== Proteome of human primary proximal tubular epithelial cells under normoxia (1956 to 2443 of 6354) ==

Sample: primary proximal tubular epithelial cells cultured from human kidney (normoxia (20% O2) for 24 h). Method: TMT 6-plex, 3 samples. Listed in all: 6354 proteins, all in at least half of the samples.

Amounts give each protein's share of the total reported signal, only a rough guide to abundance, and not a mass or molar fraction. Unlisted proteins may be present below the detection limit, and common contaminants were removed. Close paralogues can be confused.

Gene name	Description	Amount (ppm)
SPATS2L	SPATS2-like protein	110
CNPY2	Protein canopy homolog 2	110
ABHD11	sn-1-specific diacylglycerol lipase ABHD11	110
PSMC4	26S proteasome regulatory subunit 6B	110
SRP54	Signal recognition particle subunit SRP54	110
TIMM10	Mitochondrial import inner membrane translocase subunit Tim10	110
GUF1	Translation factor GUF1, mitochondrial	110
NUP214	Nuclear pore complex protein Nup214	110
SEC16A	Protein transport protein Sec16A	110
IGSF3	Immunoglobulin superfamily member 3	110
PSMD12	26S proteasome non-ATPase regulatory subunit 12	110
SNRNP40	U5 small nuclear ribonucleoprotein 40 kDa protein	110
SRSF5	Serine/arginine-rich splicing factor 5	110
IPO9	Importin-9	110
TOR1A	Torsin-1A	110
GAR1	H/ACA ribonucleoprotein complex subunit 1	110
CAPZA1	F-actin-capping protein subunit alpha-1	110
CUL3	Cullin-3	110
MEAK7	MTOR-associated protein MEAK7	110
PEDS1-UBE2V1	HCG2044781	110
CDKAL1	Threonylcarbamoyladenosine tRNA methylthiotransferase	110
B4GALT1	Beta-1,4-galactosyltransferase 1	110
MCM6	DNA replication licensing factor MCM6	110
GPX1	Glutathione peroxidase 1	110
GRSF1	G-rich sequence factor 1	100
NEFM	Neurofilament medium polypeptide	100
DDX10	Probable ATP-dependent RNA helicase DDX10	100
NDUFA8	NADH dehydrogenase [ubiquinone] 1 alpha subcomplex subunit 8	100
LAMC2	Laminin subunit gamma-2	100
SPECC1	Cytospin-B	100
CLCN3	H(+)/Cl(-) exchange transporter 3	100
PRPS2	Ribose-phosphate pyrophosphokinase 2	100
ADD1	Alpha-adducin	100
ESD	S-formylglutathione hydrolase	100
AKAP17A	A-kinase anchor protein 17A	100
CNPY3	Protein canopy homolog 3	100
MCAT	Malonyl-CoA-acyl carrier protein transacylase, mitochondrial	100
TUBA1C	Tubulin alpha-1C chain	100
GJA1	Gap junction alpha-1 protein	100
OXSM	3-oxoacyl-[acyl-carrier-protein] synthase, mitochondrial	100
USP9X	Ubiquitin carboxyl-terminal hydrolase 9X	100
EIF4H	Eukaryotic translation initiation factor 4H	100
ATP5F1E	ATP synthase F(1) complex subunit epsilon, mitochondrial	100
ALG1	Chitobiosyldiphosphodolichol beta-mannosyltransferase	100
GOLGA7	Golgin subfamily A member 7	100
CBX5	Chromobox protein homolog 5	100
SMARCE1	SWI/SNF-related matrix-associated actin-dependent regulator of chromatin subfamily E member 1	100
USP39	Ubiquitin carboxyl-terminal hydrolase 39	100
EXD2	Exonuclease 3'-5' domain-containing protein 2	100
NAP1L1	Nucleosome assembly protein 1-like 1	100
CAMK2D	Calcium/calmodulin-dependent protein kinase type II subunit delta	100
SMC2	Structural maintenance of chromosomes protein 2	100
AIMP2	Aminoacyl tRNA synthase complex-interacting multifunctional protein 2	100
TRHDE	Thyrotropin-releasing hormone-degrading ectoenzyme	100
TSG101	Tumor susceptibility gene 101 protein	100
RPRD1B	Regulation of nuclear pre-mRNA domain-containing protein 1B	100
RPS6KA1	Ribosomal protein S6 kinase alpha-1	100
GUSB	Beta-glucuronidase	100
H1-1	Histone H1.1	100
SNRPB2	U2 small nuclear ribonucleoprotein B''	100
ACOT7	Cytosolic acyl coenzyme A thioester hydrolase	100
AK5	Adenylate kinase isoenzyme 5	100
DSTN	Destrin	100
SRP9	Signal recognition particle 9 kDa protein	100
PIK3C2A	Phosphatidylinositol 4-phosphate 3-kinase C2 domain-containing subunit alpha	100
PAFAH1B1	Platelet-activating factor acetylhydrolase IB subunit beta	100
SNRPF	Small nuclear ribonucleoprotein F	100
ACSS1	Acetyl-coenzyme A synthetase 2-like, mitochondrial	100
H3-3A	Histone H3.3	100
TNKS1BP1	182 kDa tankyrase-1-binding protein	100
CCDC86	Coiled-coil domain-containing protein 86	100
BCL2L1	Bcl-2-like protein 1	100
ELOB	Elongin-B	100
FLRT3	Leucine-rich repeat transmembrane protein FLRT3	100
RTRAF	RNA transcription, translation and transport factor protein	100
FAM98A	Protein FAM98A	100
DNM1L	Dynamin-1-like protein	100
TLN2	Talin-2	100
CMAS	N-acylneuraminate cytidylyltransferase	100
RMND1	Required for meiotic nuclear division protein 1 homolog	100
ARPC5	Actin-related protein 2/3 complex subunit 5	100
ATP6V1G1	V-type proton ATPase subunit G 1	100
MRPL50	Large ribosomal subunit protein mL50	100
DHX8	ATP-dependent RNA helicase DHX8	100
LGALS8	Galectin-8	100
NSA2	Ribosome biogenesis protein NSA2 homolog	100
XPNPEP3	Xaa-Pro aminopeptidase 3	100
XXYLT1	Xyloside xylosyltransferase 1	100
RECQL	ATP-dependent DNA helicase Q1	100
ARPC3	Actin-related protein 2/3 complex subunit 3	100
EIF3J	Eukaryotic translation initiation factor 3 subunit J	100
CROT	Peroxisomal carnitine O-octanoyltransferase	100
SREK1	Splicing regulatory glutamine/lysine-rich protein 1	100
UBE4A	Ubiquitin conjugation factor E4 A	100
RPLP1	Large ribosomal subunit protein P1	100
ITGA4	Integrin alpha-4	100
VTI1A	Vesicle transport through interaction with t-SNAREs homolog 1A	100
RHEB	GTP-binding protein Rheb	99
GNL2	Nucleolar GTP-binding protein 2	99
ISY1	Pre-mRNA-splicing factor ISY1 homolog	99
BAIAP2	Brain-specific angiogenesis inhibitor 1-associated protein 2	99
SPART	Spartin	99
SWAP70	Switch-associated protein 70	99
NSUN2	RNA cytosine C(5)-methyltransferase NSUN2	99
NRM	Nurim	99
SNRPGP15	Putative small nuclear ribonucleoprotein G-like protein 15	99
CEP250	Centrosome-associated protein CEP250	99
MGAT1	Alpha-1,3-mannosyl-glycoprotein 2-beta-N-acetylglucosaminyltransferase	99
TMEM106B	Transmembrane protein 106B	99
IMP3	U3 small nucleolar ribonucleoprotein protein IMP3	98
COL1A2	Collagen alpha-2(I) chain	98
CHID1	Chitinase domain-containing protein 1	98
NDUFAF7	Protein arginine methyltransferase NDUFAF7, mitochondrial	98
METTL9	Protein-L-histidine N-pros-methyltransferase	98
LRRC8E	Volume-regulated anion channel subunit LRRC8E	98
SF1	Splicing factor 1	98
SDC4	Syndecan-4	98
ACTL6A	Actin-like protein 6A	98
KYAT3	Kynurenine--oxoglutarate transaminase 3	98
ABCB10	ATP-binding cassette sub-family B member 10, mitochondrial	98
SLC15A4	Solute carrier family 15 member 4	98
MGAT4B	Alpha-1,3-mannosyl-glycoprotein 4-beta-N-acetylglucosaminyltransferase B	98
MPST	3-mercaptopyruvate sulfurtransferase	98
ANKLE2	Ankyrin repeat and LEM domain-containing protein 2	98
MRPL4	Large ribosomal subunit protein uL4m	98
PRKAA1	5'-AMP-activated protein kinase catalytic subunit alpha-1	98
RDH13	Retinol dehydrogenase 13	97
NSD3	Histone-lysine N-methyltransferase NSD3	97
TMEM245	Transmembrane protein 245	97
TIMM23	Mitochondrial import inner membrane translocase subunit Tim23	97
APRT	Adenine phosphoribosyltransferase	97
NUCKS1	Nuclear ubiquitous casein and cyclin-dependent kinase substrate 1	97
KGD4	Alpha-ketoglutarate dehydrogenase component 4	97
CACYBP	Calcyclin-binding protein	97
PPP1R12A	Protein phosphatase 1 regulatory subunit 12A	97
EIF4G2	Eukaryotic translation initiation factor 4 gamma 2	97
LRRC40	Leucine-rich repeat-containing protein 40	97
MINPP1	Multiple inositol polyphosphate phosphatase 1	97
XPO1	Exportin-1	97
IFITM3	Interferon-induced transmembrane protein 3	97
BCKDK	Branched-chain alpha-ketoacid dehydrogenase kinase	97
UBE2L3	Ubiquitin-conjugating enzyme E2 L3	97
SBDS	Ribosome maturation protein SBDS	97
TRPM4	Transient receptor potential cation channel subfamily M member 4	97
VRK1	Serine/threonine-protein kinase VRK1	96
GSTO1	Glutathione S-transferase omega-1	96
ISCU	Iron-sulfur cluster assembly enzyme ISCU	96
RRP8	Ribosomal RNA-processing protein 8	96
MRPS18A	Large ribosomal subunit protein mL66	96
OSBPL3	Oxysterol-binding protein-related protein 3	96
HDAC1	Histone deacetylase 1	96
SARS	Serine--tRNA ligase, cytoplasmic	96
CANT1	Soluble calcium-activated nucleotidase 1	96
EMC10	ER membrane protein complex subunit 10	95
PISD	Phosphatidylserine decarboxylase proenzyme, mitochondrial	95
SNRPE	Small nuclear ribonucleoprotein E	95
FSTL1	Follistatin-related protein 1	95
UQCRH	Cytochrome b-c1 complex subunit 6, mitochondrial	95
PUM1	Pumilio homolog 1	95
STK24	Serine/threonine-protein kinase 24	95
PGM3	Phosphoacetylglucosamine mutase	95
RNPEP	Aminopeptidase B	95
TMEM33	Transmembrane protein 33	95
KRI1	Protein KRI1 homolog	95
DBNL	Drebrin-like protein	95
NOTCH2	Neurogenic locus notch homolog protein 2	95
C18orf32	UPF0729 protein C18orf32	95
HERC2	E3 ubiquitin-protein ligase HERC2	95
EPS8	Epidermal growth factor receptor kinase substrate 8	95
TAPBP	Tapasin	94
COLEC12	Collectin-12	94
STAMBP	STAM-binding protein	94
UQCC1	Ubiquinol-cytochrome c reductase complex assembly factor 1	94
BCAS2	Pre-mRNA-splicing factor SPF27	94
SNRPD1	Small nuclear ribonucleoprotein Sm D1	94
TES	Testin	94
EIF3E	Eukaryotic translation initiation factor 3 subunit E	94
P3H4	Endoplasmic reticulum protein SC65	94
ELFN2	Protein phosphatase 1 regulatory subunit 29	94
EIF1AY	Eukaryotic translation initiation factor 1A, Y-chromosomal	94
ENY2	Transcription and mRNA export factor ENY2	94
PRRC1	Protein PRRC1	94
CUL5	Cullin-5	94
SMIM12	Small integral membrane protein 12	94
PPME1	Protein phosphatase methylesterase 1	94
RCN2	Reticulocalbin-2	94
KLC1	Kinesin light chain 1	93
WDFY1	WD repeat and FYVE domain-containing protein 1	93
ETF1	Eukaryotic peptide chain release factor subunit 1	93
RAB4A	Ras-related protein Rab-4A	93
EXOC5	Exocyst complex component 5	93
ROCK2	Rho-associated protein kinase 2	93
CNOT1	CCR4-NOT transcription complex subunit 1	93
AMPD2	AMP deaminase 2	93
ARMCX2	Armadillo repeat-containing X-linked protein 2	93
SURF4	Surfeit locus protein 4	93
CAMLG	Guided entry of tail-anchored proteins factor CAMLG	93
AUP1	Lipid droplet-regulating VLDL assembly factor AUP1	93
MRPL49	Large ribosomal subunit protein mL49	93
TXNDC12	Thioredoxin domain-containing protein 12	93
MRPL41	Large ribosomal subunit protein mL41	93
ZBTB20	Zinc finger and BTB domain-containing protein 20	92
DDX56	Probable ATP-dependent RNA helicase DDX56	92
MICAL1	[F-actin]-monooxygenase MICAL1	92
PTTG1IP	Pituitary tumor-transforming gene 1 protein-interacting protein	92
CSNK2A2	Casein kinase II subunit alpha'	92
PHLDB1	Pleckstrin homology-like domain family B member 1	92
AKAP9	A-kinase anchor protein 9	92
STAU2	Double-stranded RNA-binding protein Staufen homolog 2	92
GBE1	1,4-alpha-glucan-branching enzyme	92
RAB12	Ras-related protein Rab-12	92
CNNM3	Metal transporter CNNM3	92
RPL7L1	Ribosomal protein uL30-like	92
SQSTM1	Sequestosome-1	92
COPS2	COP9 signalosome complex subunit 2	92
INF2	Inverted formin-2	92
ADA	Adenosine deaminase	92
ARHGAP1	Rho GTPase-activating protein 1	92
GULP1	PTB domain-containing engulfment adapter protein 1	92
RRAGC	Ras-related GTP-binding protein C	92
PARP14	Protein mono-ADP-ribosyltransferase PARP14	91
RAB3B	Ras-related protein Rab-3B	91
ZMAT2	Zinc finger matrin-type protein 2	91
DPP7	Dipeptidyl peptidase 2	91
BUD31	Protein BUD31 homolog	91
PTPN23	Tyrosine-protein phosphatase non-receptor type 23	91
GOSR1	Golgi SNAP receptor complex member 1	91
CYBC1	Cytochrome b-245 chaperone 1	91
MRPL21	Large ribosomal subunit protein bL21m	91
RAB3GAP1	Rab3 GTPase-activating protein catalytic subunit	91
HMG20A	High mobility group protein 20A	91
EML4	Echinoderm microtubule-associated protein-like 4	91
MCUB	Calcium uniporter regulatory subunit MCUb, mitochondrial	90
GPX4	Phospholipid hydroperoxide glutathione peroxidase, mitochondrial	90
COQ9	Ubiquinone biosynthesis protein COQ9, mitochondrial	90
RPS21	Small ribosomal subunit protein eS21	90
ATAD3B	ATPase family AAA domain-containing protein 3B	90
MICU2	Calcium uptake protein 2, mitochondrial	90
FAS	Tumor necrosis factor receptor superfamily member 6	90
EMC4	ER membrane protein complex subunit 4	90
NAXE	NAD(P)H-hydrate epimerase	89
TMBIM1	Protein lifeguard 3	89
LAMTOR2	Ragulator complex protein LAMTOR2	89
PCYT1A	Choline-phosphate cytidylyltransferase A	89
MYO19	Unconventional myosin-XIX	89
OTUB1	Ubiquitin thioesterase OTUB1	89
SKIC2	Superkiller complex protein 2	89
NOP14	Nucleolar protein 14	89
XRN2	5'-3' exoribonuclease 2	89
CETN2	Centrin-2	89
SUOX	Sulfite oxidase, mitochondrial	89
NENF	Neudesin	89
RCC1L	RCC1-like G exchanging factor-like protein	89
PTPRA	Receptor-type tyrosine-protein phosphatase alpha	88
NDUFB7	NADH dehydrogenase [ubiquinone] 1 beta subcomplex subunit 7	88
U2AF1	Splicing factor U2AF 35 kDa subunit	88
PDZD8	PDZ domain-containing protein 8	88
ECHDC3	Enoyl-CoA hydratase domain-containing protein 3, mitochondrial	88
FKBP2	Peptidyl-prolyl cis-trans isomerase FKBP2	88
PARN	Poly(A)-specific ribonuclease PARN	88
TBC1D2	TBC1 domain family member 2A	88
PHF5A	PHD finger-like domain-containing protein 5A	88
RACGAP1	Rac GTPase-activating protein 1	88
PDZK1IP1	PDZK1-interacting protein 1	88
PTGS1	Prostaglandin G/H synthase 1	88
DDX6	Probable ATP-dependent RNA helicase DDX6	88
TOP2A	DNA topoisomerase 2-alpha	88
ZNF512	Zinc finger protein 512	88
NME3	Nucleoside diphosphate kinase 3	87
EPS8L2	Epidermal growth factor receptor kinase substrate 8-like protein 2	87
JAGN1	Protein jagunal homolog 1	87
CSNK1A1	Casein kinase I isoform alpha	87
FIP1L1	Pre-mRNA 3'-end-processing factor FIP1	87
TMEM165	Putative divalent cation/proton antiporter TMEM165	87
VPS29	Vacuolar protein sorting-associated protein 29	87
PTPN2	Tyrosine-protein phosphatase non-receptor type 2	87
ATRN	Attractin	87
MRPL20	Large ribosomal subunit protein bL20m	87
DEGS1	Sphingolipid delta(4)-desaturase DES1	87
TSPAN3	Tetraspanin-3	87
PLEKHA5	Pleckstrin homology domain-containing family A member 5	87
VASP	Vasodilator-stimulated phosphoprotein	87
FUNDC2	FUN14 domain-containing protein 2	87
SDR39U1	Epimerase family protein SDR39U1	87
THYN1	Thymocyte nuclear protein 1	87
TSN	Translin	87
EIF3I	Eukaryotic translation initiation factor 3 subunit I	87
EFCAB14	EF-hand calcium-binding domain-containing protein 14	87
MPZL1	Myelin protein zero-like protein 1	86
PLSCR3	Phospholipid scramblase 3	86
HSPA2	Heat shock-related 70 kDa protein 2	86
NDUFAF1	Complex I intermediate-associated protein 30, mitochondrial	86
MRPS16	Small ribosomal subunit protein bS16m	86
MOSPD2	Motile sperm domain-containing protein 2	86
DYNC1I2	Cytoplasmic dynein 1 intermediate chain 2	86
ERGIC3	Endoplasmic reticulum-Golgi intermediate compartment protein 3	86
CYB5A	Cytochrome b5	86
PKP4	Plakophilin-4	86
LGMN	Legumain	86
RBM47	RNA-binding protein 47	86
GHDC	GH3 domain-containing protein	86
FARS2	Phenylalanine--tRNA ligase, mitochondrial	86
CSTF3	Cleavage stimulation factor subunit 3	86
HK2	Hexokinase-2	86
PPP2CB	Serine/threonine-protein phosphatase 2A catalytic subunit beta isoform	86
ZC3H11A	Zinc finger CCCH domain-containing protein 11A	86
TXN	Thioredoxin	86
ABI1	Abl interactor 1	86
TMEM205	Transmembrane protein 205	86
SMARCC1	SWI/SNF complex subunit SMARCC1	86
GIPC1	PDZ domain-containing protein GIPC1	85
DDX3Y	ATP-dependent RNA helicase DDX3Y	85
CCDC9	Coiled-coil domain-containing protein 9	85
ERGIC2	Endoplasmic reticulum-Golgi intermediate compartment protein 2	85
H2AC20	Histone H2A type 2-C	85
GTF2F1	General transcription factor IIF subunit 1	85
RHBDF2	Inactive rhomboid protein 2	85
KHDRBS3	KH domain-containing, RNA-binding, signal transduction-associated protein 3	85
LPP	Lipoma-preferred partner	85
STX10	Syntaxin-10	85
FKBP11	Peptidyl-prolyl cis-trans isomerase FKBP11	85
PRAF2	PRA1 family protein 2	84
ADGRG1	Adhesion G-protein coupled receptor G1	84
RETREG3	Reticulophagy regulator 3	84
HSD17B8	(3R)-3-hydroxyacyl-CoA dehydrogenase	84
CAPNS1	Calpain small subunit 1	84
OGT	UDP-N-acetylglucosamine--peptide N-acetylglucosaminyltransferase 110 kDa subunit	84
ARSE	Arylsulfatase E	84
ZC3HAV1	Zinc finger CCCH-type antiviral protein 1	84
DERA	Deoxyribose-phosphate aldolase	84
INPP5A	Inositol polyphosphate-5-phosphatase A	84
SERPINB1	Leukocyte elastase inhibitor	84
FMR1	Fragile X messenger ribonucleoprotein 1	84
SRSF2	Serine/arginine-rich splicing factor 2	84
PARD3	Partitioning defective 3 homolog	84
RAB29	Ras-related protein Rab-7L1	84
APLP2	Amyloid beta precursor like protein 2	84
GOT1	Aspartate aminotransferase, cytoplasmic	84
C3	Complement C3	83
STAT6	Signal transducer and activator of transcription 6	83
DCAF13	DDB1- and CUL4-associated factor 13	83
GSTZ1	Maleylacetoacetate isomerase	83
PPP3CA	Protein phosphatase 3 catalytic subunit alpha	83
SRSF11	Serine/arginine-rich splicing factor 11	83
COPE	Coatomer subunit epsilon	83
CCN1	CCN family member 1	83
TMEM126A	Transmembrane protein 126A	83
ORMDL3	ORM1-like protein 3	83
DDX24	ATP-dependent RNA helicase DDX24	83
GALNT1	Polypeptide N-acetylgalactosaminyltransferase 1	83
DTD1	D-aminoacyl-tRNA deacylase 1	83
RUSF1	RUS family member 1	83
ZYX	Zyxin	83
MRPS17	28S ribosomal protein S17, mitochondrial	83
ADAMTS1	A disintegrin and metalloproteinase with thrombospondin motifs 1	82
EFR3A	Protein EFR3 homolog A	82
FDPS	Farnesyl pyrophosphate synthase	82
TEX264	Testis-expressed protein 264	82
LMCD1	LIM and cysteine-rich domains protein 1	82
PNP	Purine nucleoside phosphorylase	82
MRPL10	Large ribosomal subunit protein uL10m	82
RAB8B	Ras-related protein Rab-8B	82
LMF2	Lipase maturation factor 2	82
TFG	Protein TFG	82
S100A2	Protein S100-A2	82
EMG1	Ribosomal RNA small subunit methyltransferase NEP1	82
SNX9	Sorting nexin-9	82
IFI16	Gamma-interferon-inducible protein 16	82
PARVA	Alpha-parvin	82
NAP1L4	Nucleosome assembly protein 1-like 4	82
JPT2	Jupiter microtubule associated homolog 2	82
CCDC124	Coiled-coil domain-containing protein 124	82
PPFIBP1	Liprin-beta-1	82
CREB1	Cyclic AMP-responsive element-binding protein 1	82
ZC3H13	Zinc finger CCCH domain-containing protein 13	82
RBM15B	Putative RNA-binding protein 15B	81
AUH	Methylglutaconyl-CoA hydratase, mitochondrial	81
NES	Nestin	81
H6PD	GDH/6PGL endoplasmic bifunctional protein	81
MTHFS	5-formyltetrahydrofolate cyclo-ligase	81
PLA2G15	Lysosomal phospholipase A and acyltransferase	81
ATP6V0C	V-type proton ATPase 16 kDa proteolipid subunit c	81
WLS	Protein wntless homolog	81
CYRIB	CYFIP-related Rac1 interactor B	81
RBMS2	RNA-binding motif, single-stranded-interacting protein 2	81
TIMM21	Mitochondrial import inner membrane translocase subunit Tim21	81
TFB2M	Dimethyladenosine transferase 2, mitochondrial	81
LYPLA1	Acyl-protein thioesterase 1	81
MCM2	DNA replication licensing factor MCM2	81
DMAC2L	ATP synthase subunit s, mitochondrial	81
SP100	Nuclear autoantigen Sp-100	80
LTA4H	Leukotriene A-4 hydrolase	80
ACP6	Lysophosphatidic acid phosphatase type 6	80
GTF2F2	General transcription factor IIF subunit 2	80
NUP35	Nucleoporin NUP35	80
ARHGAP29	Rho GTPase-activating protein 29	80
MYO9B	Unconventional myosin-IXb	80
PLXNB1	Plexin-B1	80
GOPC	Golgi-associated PDZ and coiled-coil motif-containing protein	80
PGLS	6-phosphogluconolactonase	80
LYN	Tyrosine-protein kinase Lyn	80
MATN2	Matrilin-2	80
ARFGAP1	ADP-ribosylation factor GTPase-activating protein 1	80
NMNAT1	Nicotinamide/nicotinic acid mononucleotide adenylyltransferase 1	80
NUP62	Nuclear pore glycoprotein p62	79
EXOC1	Exocyst complex component 1	79
EMC2	ER membrane protein complex subunit 2	79
DPY19L1	Protein C-mannosyl-transferase DPY19L1	79
SUPT5H	Transcription elongation factor SPT5	79
SPPL2A	Signal peptide peptidase-like 2A	79
RER1	Protein RER1	79
EFNB1	Ephrin-B1	79
NR2F2	COUP transcription factor 2	79
LIMS1	LIM and senescent cell antigen-like-containing domain protein 1	79
GUCY1B3	Guanylate cyclase soluble subunit beta-1	79
ZMYND8	MYND-type zinc finger-containing chromatin reader ZMYND8	79
ARL6IP1	ADP-ribosylation factor-like protein 6-interacting protein 1	79
SLC30A1	Proton-coupled zinc antiporter SLC30A1	79
HBS1L	HBS1-like protein	79
PPIH	Peptidyl-prolyl cis-trans isomerase H	78
PHYH	Phytanoyl-CoA dioxygenase, peroxisomal	78
LRRFIP1	Leucine-rich repeat flightless-interacting protein 1	78
MTX3	Metaxin-3	78
PSMB3	Proteasome subunit beta type-3	78
TIMM9	Mitochondrial import inner membrane translocase subunit Tim9	78
DHCR7	7-dehydrocholesterol reductase	78
XPNPEP1	Xaa-Pro aminopeptidase 1	78
FABP5	Fatty acid-binding protein 5	78
WASHC5	WASH complex subunit 5	78
TEAD1	Transcriptional enhancer factor TEF-1	78
ITPR1	Inositol 1,4,5-trisphosphate-gated calcium channel ITPR1	78
TMEM70	Transmembrane protein 70, mitochondrial	78
MMAB	Corrinoid adenosyltransferase MMAB	78
SYVN1	E3 ubiquitin-protein ligase synoviolin	78
MCM4	DNA replication licensing factor MCM4	78
SLC33A1	Acetyl-coenzyme A transporter 1	77
PBRM1	Protein polybromo-1	77
PFAS	Phosphoribosylformylglycinamidine synthase	77
VPS4A	Vacuolar protein sorting-associated protein 4A	77
TMLHE	Trimethyllysine dioxygenase, mitochondrial	77
TBCA	Tubulin-specific chaperone A	77
REXO4	RNA exonuclease 4	77
NFIC	Nuclear factor 1 C-type	77
MRPS11	Small ribosomal subunit protein uS11m	77
RANBP1	Ran-specific GTPase-activating protein	77
FHL1	Four and a half LIM domains protein 1	77
POP1	Ribonucleases P/MRP protein subunit POP1	77
TAOK1	Serine/threonine-protein kinase TAO1	77
CPSF3	Cleavage and polyadenylation specificity factor subunit 3	77
PSMB1	Proteasome subunit beta type-1	77
STK10	Serine/threonine-protein kinase 10	77
MAPRE1	Microtubule-associated protein RP/EB family member 1	77
OXSR1	Serine/threonine-protein kinase OSR1	77
MRPL57	Large ribosomal subunit protein mL63	76
PTMA	Thymosin alpha-1	76
TUBB3	Tubulin beta-3 chain	76
EXOC7	Exocyst complex component 7	76
TXLNA	Alpha-taxilin	76
ABCB6	ATP-binding cassette sub-family B member 6	76
PI4KA	Phosphatidylinositol 4-kinase alpha	76
TMEM259	Membralin	76
H0YIV9	Glutamyl-tRNA(Gln) amidotransferase subunit C, mitochondrial	76
CHMP1A	Charged multivesicular body protein 1a	76
MRPS21	Small ribosomal subunit protein bS21m	76
DNASE2	Deoxyribonuclease-2-alpha	76
NFXL1	NF-X1-type zinc finger protein NFXL1	76
RAP1A	Ras-related protein Rap-1A	76
SLC39A7	Zinc transporter SLC39A7	76
KANK2	KN motif and ankyrin repeat domain-containing protein 2	76
KDM2A	Lysine-specific demethylase 2A	76
SCRN1	Secernin-1	76
DAB2	Disabled homolog 2	76
HECTD4	Probable E3 ubiquitin-protein ligase HECTD4	76
CNNM4	Metal transporter CNNM4	76
STX8	Syntaxin-8	76
ZC3H14	Zinc finger CCCH domain-containing protein 14	76
CLIP1	CAP-Gly domain-containing linker protein 1	75
CWC15	Spliceosome-associated protein CWC15 homolog	75
DNAJC25	DnaJ homolog subfamily C member 25	75
TMBIM6	Bax inhibitor 1	75
EXT2	Exostosin-2	75
DYNC1LI2	Cytoplasmic dynein 1 light intermediate chain 2	75
BNIP3	BCL2/adenovirus E1B 19 kDa protein-interacting protein 3	75
NDUFS4	NADH dehydrogenase [ubiquinone] iron-sulfur protein 4, mitochondrial	75
PRKCD	Protein kinase C delta type	75
TFIP11	Tuftelin-interacting protein 11	75
MPHOSPH8	M-phase phosphoprotein 8	75
CSRP1	Cysteine and glycine-rich protein 1	75